## Alba4 proximity proteome in TbDYRK-null Trypanosoma brucei late in mouse infection

TbDYRK is a protein kinase that Trypanosoma brucei needs to develop from slender into stumpy bloodstream forms; it is not needed for RNA-protein granules to form but affects their intensity and dissolution. Here the granule protein Alba4 was fused to the peroxidase APEX2 in TbDYRK knockout parasites, so that proteins near Alba4 were biotinylated and captured on streptavidin. Parasites were taken from mouse blood at high parasitaemia. The control was the untagged parental line at the same stage, which, unlike the knockout, was partly differentiating to stumpy forms.

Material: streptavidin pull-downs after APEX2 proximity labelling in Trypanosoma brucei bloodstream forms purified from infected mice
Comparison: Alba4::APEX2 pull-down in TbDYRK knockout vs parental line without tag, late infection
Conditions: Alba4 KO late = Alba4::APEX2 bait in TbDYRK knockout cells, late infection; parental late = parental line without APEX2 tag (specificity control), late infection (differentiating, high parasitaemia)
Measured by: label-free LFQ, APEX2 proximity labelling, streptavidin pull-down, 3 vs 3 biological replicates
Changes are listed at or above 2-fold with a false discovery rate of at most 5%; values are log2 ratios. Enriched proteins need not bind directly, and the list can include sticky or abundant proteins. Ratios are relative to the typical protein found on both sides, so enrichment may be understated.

Of 300 proteins tested, 21 were enriched.

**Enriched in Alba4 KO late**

| gene | name | log2 ratio | consistent replicates |
| --- | --- | --- | --- |
| Tb09.160.0650 | Fibronectin type-III domain-containing protein | +2.8 | 3/3 |
| Tb927.3.2050 | Uncharacterized protein | +2.7 | 3/3 |
| Tb10.61.1900 | Protein kinase, putative | +2.3 | 3/3 |
| Tb927.8.4240 | Uncharacterized protein | +2.3 | 3/3 |
| Tb927.8.1540 | Uncharacterized protein | +2.2 | 3/3 |
| Tb927.8.5460 | Flagellar calcium-binding protein TB-44A | +2.1 | 3/3 |
| Tb10.26.0480 | FCP1 homology domain-containing protein | +2.0 | 3/3 |
| Tb927.6.4670 | MORN repeat-containing protein 1 | +1.9 | 3/3 |
| Tb927.7.3550 | C2 domain-containing protein | +1.8 | 3/3 |
| Tb927.5.2790 | Mitochondrial DNA polymerase beta-PAK | +1.7 | 3/3 |
| Tb927.6.1340 | Peptidyl-prolyl cis-trans isomerase | +1.6 | 3/3 |
| Tb10.6k15.1450 | Uncharacterized protein | +1.5 | 3/3 |
| Tb11.01.8090 | Kinetoplast DNA-associated protein, putative | +1.5 | 3/3 |
| TB927.1.1750 | Uncharacterized protein | +1.4 | 3/3 |
| Tb927.7.3330 | Flagellar attachment zone protein 1 conserved domain-containing protein | +1.4 | 3/3 |
| Tb927.6.4970 | Serine/arginine-rich protein specific kinase SRPK, putative | +1.4 | 2/2 |
| TB927.1.4180 | Leucine-rich repeat protein (LRRP) | +1.3 | 3/3 |
| MKT1L | Post-transcriptional regulator MKT1L | +1.3 | 3/3 |
| Tb10.61.0680 | Uncharacterized protein | +1.1 | 3/3 |
| Tb11.02.5280 | Glycerol-3-phosphate dehydrogenase | +1.1 | 3/3 |
| Tb11.02.4540 | Uncharacterized protein | +1.0 | 3/3 |

Most enriched proteins are uncharacterised or regulatory, among them a fibronectin type-III domain protein, a putative protein kinase, an SRPK-like kinase, an FCP1-type phosphatase-domain protein, a MORN repeat protein and the post-transcriptional regulator MKT1L. Flagellar proteins such as the calcium-binding protein TB-44A and a flagellar attachment zone-related protein also appear. The knockout cannot differentiate while the control population was partly stumpy, so part of the contrast may reflect life-cycle stage rather than proximity to Alba4.